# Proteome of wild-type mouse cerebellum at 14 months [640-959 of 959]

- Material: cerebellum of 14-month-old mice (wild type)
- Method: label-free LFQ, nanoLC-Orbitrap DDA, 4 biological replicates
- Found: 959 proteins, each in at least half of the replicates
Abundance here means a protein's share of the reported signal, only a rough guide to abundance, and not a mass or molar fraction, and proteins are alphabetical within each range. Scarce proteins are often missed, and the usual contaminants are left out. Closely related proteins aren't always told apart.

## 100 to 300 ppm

| gene | name |
| --- | --- |
| Ablim2 | Actin-binding LIM protein 2 |
| Actn4 | Alpha-actinin-4 |
| Bphl | Serine hydrolase BPHL |
| Caskin1 | Caskin-1 |
| Cbx3 | Chromobox protein homolog 3 |
| Cntn2 | Contactin-2 |
| Csnk2b | Casein kinase II subunit beta |
| Ddx1 | ATP-dependent RNA helicase DDX1 |
| Gng12 | Guanine nucleotide-binding protein G(I)/G(S)/G(O) subunit gamma-12 |
| Gprin1 | G protein-regulated inducer of neurite outgrowth 1 |
| Hprt1 | Hypoxanthine-guanine phosphoribosyltransferase |
| Hsd17b10 | 3-hydroxyacyl-CoA dehydrogenase type-2 |
| Kif5c/Kif5a | Kinesin heavy chain isoform 5C |
| Myo5a | Unconventional myosin-Va |
| Ncdn | Neurochondrin |
| Ndufa7 | NADH dehydrogenase [ubiquinone] 1 alpha subcomplex subunit 7 |
| Ndufc2 | NADH dehydrogenase [ubiquinone] 1 subunit C2 |
| Nrcam | Neuronal cell adhesion molecule |
| Pgrmc1 | Membrane-associated progesterone receptor component 1 |
| Ptpa | Serine/threonine-protein phosphatase 2A activator |
| Rpl12 | Large ribosomal subunit protein uL11 |
| Rpl14 | Large ribosomal subunit protein eL14 |
| Sgip1 | SH3-containing GRB2-like protein 3-interacting protein 1 |
| Tuba8 | Tubulin alpha-8 chain |
| Vamp1 | Vesicle-associated membrane protein 1 |
| Vps35 | Vacuolar protein sorting-associated protein 35 |

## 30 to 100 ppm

| gene name | protein |
| --- | --- |
| Aars1 | Alanine--tRNA ligase, cytoplasmic |
| Acaa1a/Acaa1b | 3-ketoacyl-CoA thiolase A, peroxisomal |
| Acly | ATP-citrate synthase |
| Acot1/Acot2 | Acyl-coenzyme A thioesterase 1 |
| Actr1a | Alpha-centractin |
| Adam22 | Disintegrin and metalloproteinase domain-containing protein 22 |
| Ak3 | GTP:AMP phosphotransferase AK3, mitochondrial |
| Akr1b8 | Aldose reductase-related protein 2 |
| Aldh9a1 | 4-trimethylaminobutyraldehyde dehydrogenase |
| Apoo | MICOS complex subunit Mic26 |
| Arhgef33 | Rho guanine nucleotide exchange factor 33 |
| Arl8b/Arl8a | ADP-ribosylation factor-like protein 8B |
| Atp2b1 | Plasma membrane calcium-transporting ATPase 1 |
| Atp6v0c | V-type proton ATPase 16 kDa proteolipid subunit c |
| Atp6v1g1 | V-type proton ATPase subunit G 1 |
| Atp8a1 | Phospholipid-transporting ATPase IA |
| Bcat1 | Branched-chain-amino-acid aminotransferase, cytosolic |
| Ca4 | Carbonic anhydrase 4 |
| Cadps2 | Calcium-dependent secretion activator 2 |
| Capns1 | Calpain small subunit 1 |
| Cdc42ep4 | Cdc42 effector protein 4 |
| Cdkn1b | Cyclin-dependent kinase inhibitor 1B |
| Chmp4b | Charged multivesicular body protein 4b |
| Clpp | ATP-dependent Clp protease proteolytic subunit, mitochondrial |
| Col4a2 | Collagen alpha-2(IV) chain |
| Cops4 | COP9 signalosome complex subunit 4 |
| Coro1a | Coronin-1A |
| Coro1b | Coronin-1B |
| Crk | Adapter molecule crk |
| Cryab | Alpha-crystallin B chain |
| Csnk2a1 | Casein kinase II subunit alpha |
| Ctnnb1 | Catenin beta-1 |
| Ctnnd2 | Catenin delta-2 |
| Cyrib | CYFIP-related Rac1 interactor B |
| Dazap1 | DAZ-associated protein 1 |
| Dbn1 | Drebrin |
| Dbnl | Drebrin-like protein |
| Ddah2 | Putative hydrolase DDAH2 |
| Ddt | D-dopachrome decarboxylase |
| Ddx17 | Probable ATP-dependent RNA helicase DDX17 |
| Dlg1 | Disks large homolog 1 |
| Dlg4 | Disks large homolog 4 |
| Dpp6 | A-type potassium channel modulatory protein DPP6 |
| Dync1li1 | Cytoplasmic dynein 1 light intermediate chain 1 |
| Eif4b | Eukaryotic translation initiation factor 4B |
| Elob | Elongin-B |
| Eloc | Elongin-C |
| Epb41 | Protein 4.1 |
| Eps15l1 | Epidermal growth factor receptor substrate 15-like 1 |
| Erh | Enhancer of rudimentary homolog |
| Etfdh | Electron transfer flavoprotein-ubiquinone oxidoreductase, mitochondrial |
| Ewsr1 | RNA-binding protein EWS |
| Fabp7 | Fatty acid-binding protein, brain |
| Fam107b | Protein FAM107B |
| Fam162a | Protein FAM162A |
| Fasn | Fatty acid synthase |
| Fbxo2 | F-box only protein 2 |
| Fis1 | Mitochondrial fission 1 protein |
| Fkbp2 | Peptidyl-prolyl cis-trans isomerase FKBP2 |
| Ftl1 | Ferritin light chain 1 |
| G6pdx | Glucose-6-phosphate 1-dehydrogenase X |
| Gabarapl2 | Gamma-aminobutyric acid receptor-associated protein-like 2 |
| Glod4 | Glyoxalase domain-containing protein 4 |
| Gmfb | Glia maturation factor beta |
| Gnai1 | Guanine nucleotide-binding protein G(i) subunit alpha-1 |
| Gng13 | Guanine nucleotide-binding protein G(I)/G(S)/G(O) subunit gamma-13 |
| Gng3 | Guanine nucleotide-binding protein G(I)/G(S)/G(O) subunit gamma-3 |
| Gpd1l | Glycerol-3-phosphate dehydrogenase 1-like protein |
| Gphn | Gephyrin |
| Gpr37l1 | G-protein coupled receptor 37-like 1 |
| Grb2 | Growth factor receptor-bound protein 2 |
| Grm1 | Metabotropic glutamate receptor 1 |
| Grn | Progranulin |
| Gsk3b | Glycogen synthase kinase-3 beta |
| Hnrnpf | Heterogeneous nuclear ribonucleoprotein F |
| Hnrnph2 | Heterogeneous nuclear ribonucleoprotein H2 |
| Hsph1 | Heat shock protein 105 kDa |
| Ilf2 | Interleukin enhancer-binding factor 2 |
| Inpp1 | Inositol polyphosphate 1-phosphatase |
| Isoc2a | Isochorismatase domain-containing protein 2A |
| Kcna1 | Potassium voltage-gated channel subfamily A member 1 |
| Khdrbs1 | KH domain-containing, RNA-binding, signal transduction-associated protein 1 |
| Kiaa0513 | Uncharacterized protein KIAA0513 |
| Kpnb1 | Importin subunit beta-1 |
| Lancl2 | LanC-like protein 2 |
| Lap3 | Cytosol aminopeptidase |
| Lgi1 | Leucine-rich glioma-inactivated protein 1 |
| Lsm3 | U6 snRNA-associated Sm-like protein LSm3 |
| Lta4h | Leukotriene A-4 hydrolase |
| Lypla1 | Acyl-protein thioesterase 1 |
| Macrod1 | ADP-ribose glycohydrolase MACROD1 |
| Maoa | Amine oxidase [flavin-containing] A |
| Map2k1/Map2k2 | Dual specificity mitogen-activated protein kinase kinase 1 |
| Mapk3 | Mitogen-activated protein kinase 3 |
| Mpp3 | MAGUK p55 subfamily member 3 |
| Mtpn | Myotrophin |
| Myh9 | Myosin-9 |
| Nap1l4 | Nucleosome assembly protein 1-like 4 |
| Ncan | Neurocan core protein |
| Ndrg1 | Protein NDRG1 |
| Ndufa3 | NADH dehydrogenase [ubiquinone] 1 alpha subcomplex subunit 3 |
| Ndufb11 | NADH dehydrogenase [ubiquinone] 1 beta subcomplex subunit 11, mitochondrial |
| Ndufb5 | NADH dehydrogenase [ubiquinone] 1 beta subcomplex subunit 5, mitochondrial |
| Ndufb6 | NADH dehydrogenase [ubiquinone] 1 beta subcomplex subunit 6 |
| Ndufb9 | NADH dehydrogenase [ubiquinone] 1 beta subcomplex subunit 9 |
| Nebl | LIM zinc-binding domain-containing Nebulette |
| Nherf1 | Na(+)/H(+) exchange regulatory cofactor NHE-RF1 |
| Nudt3 | Diphosphoinositol polyphosphate phosphohydrolase 1 |
| Oat | Ornithine aminotransferase, mitochondrial |
| Ola1 | Obg-like ATPase 1 |
| Opa1 | Dynamin-like GTPase OPA1, mitochondrial |
| Pcsk1n | ProSAAS |
| Pdcd6ip | Programmed cell death 6-interacting protein |
| Pfas | Phosphoribosylformylglycinamidine synthase |
| Pgp | Glycerol-3-phosphate phosphatase |
| Phpt1 | 14 kDa phosphohistidine phosphatase |
| Pip4k2b | Phosphatidylinositol 5-phosphate 4-kinase type-2 beta |
| Pip5k1c | Phosphatidylinositol 4-phosphate 5-kinase type-1 gamma |
| Plpp3 | Phospholipid phosphatase 3 |
| Ppid | Peptidyl-prolyl cis-trans isomerase D |
| Ppm1a | Protein phosphatase 1A |
| Ppme1 | Protein phosphatase methylesterase 1 |
| Ppp1ca | Serine/threonine-protein phosphatase PP1-alpha catalytic subunit |
| Ppp5c | Serine/threonine-protein phosphatase 5 |
| Prkaca | cAMP-dependent protein kinase catalytic subunit alpha |
| Prkar1a | cAMP-dependent protein kinase type I-alpha regulatory subunit |
| Prkar2a | cAMP-dependent protein kinase type II-alpha regulatory subunit |
| Prkcb | Protein kinase C beta type |
| Prxl2a | Peroxiredoxin-like 2A |
| Psma3 | Proteasome subunit alpha type-3 |
| Ptbp2 | Polypyrimidine tract-binding protein 2 |
| Purb | Transcriptional regulator protein Pur-beta |
| Rab10 | Ras-related protein Rab-10 |
| Rab1b | Ras-related protein Rab-1B |
| Rab35 | Ras-related protein Rab-35 |
| Rad23b | UV excision repair protein RAD23 homolog B |
| Rbbp4 | Histone-binding protein RBBP4 |
| Rhog | Rho-related GTP-binding protein RhoG |
| Rpl10a | Large ribosomal subunit protein uL1 |
| Rpl11 | Large ribosomal subunit protein uL5 |
| Rpl13 | Large ribosomal subunit protein eL13 |
| Rpl23a | Large ribosomal subunit protein uL23 |
| Rpl27 | Large ribosomal subunit protein eL27 |
| Rpl31 | Large ribosomal subunit protein eL31 |
| Rpl35 | Large ribosomal subunit protein uL29 |
| Rpl6 | Large ribosomal subunit protein eL6 |
| Rpl7 | Large ribosomal subunit protein uL30 |
| Rpl8 | Large ribosomal subunit protein uL2 |
| Rplp0 | Large ribosomal subunit protein uL10 |
| Rpn1 | Dolichyl-diphosphooligosaccharide--protein glycosyltransferase subunit 1 |
| Rps10 | Small ribosomal subunit protein eS10 |
| Rps13 | Small ribosomal subunit protein uS15 |
| Rps14 | Small ribosomal subunit protein uS11 |
| Rps18 | Small ribosomal subunit protein uS13 |
| Rps19 | Small ribosomal subunit protein eS19 |
| Rps2 | Small ribosomal subunit protein uS5 |
| Rps4x | Small ribosomal subunit protein eS4 |
| Rps6 | Small ribosomal subunit protein eS6 |
| Rps7 | Small ribosomal subunit protein eS7 |
| Rtcb | RNA-splicing ligase RtcB homolog |
| Rufy3 | Protein RUFY3 |
| Scp2 | Sterol carrier protein 2 |
| Selenom | Selenoprotein M |
| Serbp1 | SERPINE1 mRNA-binding protein 1 |
| Serpina1b/Serpina1c/Serpina1d/… | Alpha-1-antitrypsin 1-2 |
| Serpina3k | Serine protease inhibitor A3K |
| Sf1 | Splicing factor 1 |
| Sfxn3 | Sideroflexin-3 |
| Sfxn5 | Sideroflexin-5 |
| Sgta | Small glutamine-rich tetratricopeptide repeat-containing protein alpha |
| Skp1 | S-phase kinase-associated protein 1 |
| Slc12a2 | Solute carrier family 12 member 2 |
| Slc17a7/Slc17a6 | Vesicular glutamate transporter 1 |
| Slc1a6 | Excitatory amino acid transporter 4 |
| Snrnp70 | U1 small nuclear ribonucleoprotein 70 kDa |
| Snrpb/Snrpn | Small nuclear ribonucleoprotein-associated protein B |
| Snrpd1 | Small nuclear ribonucleoprotein Sm D1 |
| Snrpd3 | Small nuclear ribonucleoprotein Sm D3 |
| Sri | Sorcin |
| Sv2b | Synaptic vesicle glycoprotein 2B |
| Syngr1 | Synaptogyrin-1 |
| Synpr | Synaptoporin |
| Tfg | TFG protein |
| Timm13 | Mitochondrial import inner membrane translocase subunit Tim13 |
| Tom1l2 | TOM1-like protein 2 |
| Tomm22 | Mitochondrial import receptor subunit TOM22 homolog |
| Tpm4 | Tropomyosin alpha-4 chain |
| Trim2 | Tripartite motif-containing protein 2 |
| Tsn | Translin |
| Tsr2 | Pre-rRNA-processing protein TSR2 homolog |
| Ttyh1 | Protein tweety homolog 1 |
| Txnl1 | Thioredoxin-like protein 1 |
| U2af2 | Splicing factor U2AF 65 kDa subunit |
| Ube2v2/Ube2v1 | Ubiquitin-conjugating enzyme E2 variant 2 |
| Ubqln2 | Ubiquilin-2 |
| Ubxn1 | UBX domain-containing protein 1 |
| Ugp2 | UTP--glucose-1-phosphate uridylyltransferase |
| Uso1 | General vesicular transport factor p115 |
| Vat1l | Synaptic vesicle membrane protein VAT-1 homolog-like |
| Vps29 | Vacuolar protein sorting-associated protein 29 |
| Wars1 | Tryptophan--tRNA ligase, cytoplasmic |
| Wasf3 | Actin-binding protein WASF3 |

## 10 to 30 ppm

| gene name | description |
| --- | --- |
| Abi1 | Abl interactor 1 |
| Acadvl | Very long-chain specific acyl-CoA dehydrogenase, mitochondrial |
| Ahsa1 | Activator of 90 kDa heat shock protein ATPase homolog 1 |
| Ahsg | Alpha-2-HS-glycoprotein |
| Akap12 | A-kinase anchor protein 12 |
| Akr7a2 | Aflatoxin B1 aldehyde reductase member 2 |
| Alyref/Alyref2 | THO complex subunit 4 |
| Api5 | Apoptosis inhibitor 5 |
| Arf4 | ADP-ribosylation factor 4 |
| Baiap2 | BAR/IMD domain-containing adapter protein 2 |
| Btf3l4 | Transcription factor BTF3 homolog 4 |
| Calu | Calumenin |
| Camk2g | Calcium/calmodulin-dependent protein kinase type II subunit gamma |
| Cdc37 | Hsp90 co-chaperone Cdc37 |
| Chtop | Chromatin target of PRMT1 protein |
| Cirbp | Cold-inducible RNA-binding protein |
| Clasp2 | CLIP-associating protein 2 |
| Col4a1 | Collagen alpha-1(IV) chain |
| Ddb1 | DNA damage-binding protein 1 |
| Ddx6 | Probable ATP-dependent RNA helicase DDX6 |
| Dgkz | Diacylglycerol kinase zeta |
| Diras2 | GTP-binding protein Di-Ras2 |
| Dnah5 | Dynein axonemal heavy chain 5 |
| Dtd1 | D-aminoacyl-tRNA deacylase 1 |
| Dynlrb1 | Dynein light chain roadblock-type 1 |
| Eif1/Eif1b | Eukaryotic translation initiation factor 1 |
| Eif5 | Eukaryotic translation initiation factor 5 |
| Epdr1 | Mammalian ependymin-related protein 1 |
| Epn1 | Epsin-1 |
| Eps8l2 | Epidermal growth factor receptor kinase substrate 8-like protein 2 |
| Fahd2a | Oxaloacetate tautomerase Fahd2a, mitochondrial |
| Fam131b | Protein FAM131B |
| Fgb | Fibrinogen beta chain |
| Gad1 | Glutamate decarboxylase 1 |
| Gad2 | Glutamate decarboxylase 2 |
| Get3 | ATPase GET3 |
| Glrx3 | Glutaredoxin-3 |
| Gna11 | Guanine nucleotide-binding protein subunit alpha-11 |
| Gnas | Guanine nucleotide-binding protein G(s) subunit alpha isoforms short |
| Gsr | Glutathione reductase, mitochondrial |
| Hapln4 | Hyaluronan and proteoglycan link protein 4 |
| Hibch | 3-hydroxyisobutyryl-CoA hydrolase, mitochondrial |
| Idh1 | Isocitrate dehydrogenase [NADP] cytoplasmic |
| Klc1 | Kinesin light chain 1 |
| Klc2 | Kinesin light chain 2 |
| Lonp1 | Lon protease homolog, mitochondrial |
| Mapre1 | Microtubule-associated protein RP/EB family member 1 |
| Mecr | Enoyl-[acyl-carrier-protein] reductase, mitochondrial |
| Mpc1 | Mitochondrial pyruvate carrier 1 |
| Mtss2 | Protein MTSS 2 |
| Ndrg4 | Protein NDRG4 |
| Ndufa11 | NADH dehydrogenase [ubiquinone] 1 alpha subcomplex subunit 11 |
| Ndufs8 | NADH dehydrogenase [ubiquinone] iron-sulfur protein 8, mitochondrial |
| Nova1 | RNA-binding protein Nova-1 |
| Nudc | Nuclear migration protein nudC |
| Pfdn2 | Prefoldin subunit 2 |
| Ppp2r2a | Serine/threonine-protein phosphatase 2A 55 kDa regulatory subunit B alpha isoform |
| Prps1/Prps2 | Ribose-phosphate pyrophosphokinase 1 |
| Psmb3 | Proteasome subunit beta type-3 |
| Psmd2 | 26S proteasome non-ATPase regulatory subunit 2 |
| Rack1 | Small ribosomal subunit protein RACK1 |
| Reep5 | Receptor expression-enhancing protein 5 |
| Rpl27a | Large ribosomal subunit protein uL15 |
| Rpl4 | Large ribosomal subunit protein uL4 |
| Rps16 | Small ribosomal subunit protein uS9 |
| Rps17 | Small ribosomal subunit protein eS17 |
| RTRAF | RNA transcription, translation and transport factor protein |
| Sacm1l | Phosphatidylinositol-3-phosphatase SAC1 |
| Serpinb6 | Serpin B6 |
| Setd7 | Histone-lysine N-methyltransferase SETD7 |
| Sf3a1 | Splicing factor 3A subunit 1 |
| Sh3bgrl3 | SH3 domain-binding glutamic acid-rich-like protein 3 |
| Slc32a1 | Vesicular inhibitory amino acid transporter |
| Slc4a10 | Sodium-driven chloride bicarbonate exchanger |
| Slc6a11 | Sodium- and chloride-dependent GABA transporter 3 |
| Snrpd2 | Small nuclear ribonucleoprotein Sm D2 |
| Them4 | Acyl-coenzyme A thioesterase THEM4 |
| Tmem65 | Transmembrane protein 65 |
| Tollip | Toll-interacting protein |
| Tpm3-rs7 | Tropomyosin 3, related sequence 7 |
| Ubqln1 | Ubiquilin-1 |
| Uchl3/Uchl4 | Ubiquitin carboxyl-terminal hydrolase isozyme L3 |
| Vcl | Vinculin |
| Vps26b | Vacuolar protein sorting-associated protein 26B |
| Zyx | Zyxin |

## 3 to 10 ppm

| symbol | protein |
| --- | --- |
| Dmxl2 | DmX-like protein 2 |
| G3bp2 | Ras GTPase-activating protein-binding protein 2 |
| Lamc1 | Laminin subunit gamma-1 |
| Picalm | Phosphatidylinositol-binding clathrin assembly protein |
| Tjp1 | Tight junction protein 1 |
| Tomm20 | Mitochondrial import receptor subunit TOM20 homolog |
| Ube2m | NEDD8-conjugating enzyme Ubc12 |